Title: Danio rerio dpy19l1l – Dpy-19-like 1, like

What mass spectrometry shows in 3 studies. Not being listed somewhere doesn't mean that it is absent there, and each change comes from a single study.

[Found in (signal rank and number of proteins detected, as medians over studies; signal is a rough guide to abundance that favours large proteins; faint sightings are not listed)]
- sperm [#3100 of 4700 (1 study)]
- liver [#3600 of 5200 (1 study)]

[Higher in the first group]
- day 14 (stationary phase) vs day 8 (exponential phase) — zebrafish PAC2 embryonic cell line cultured cells — 2.7× (n=4)
- day 28 (late stationary phase) vs day 4 (early exponential phase) — zebrafish PAC2 embryonic cell line cultured cells — 2.5× (n=3)
- day 18 (early stationary phase) vs day 7 (mid-exponential phase) — zebrafish PAC2 embryonic cell line cultured cells — 2.1× (n=3)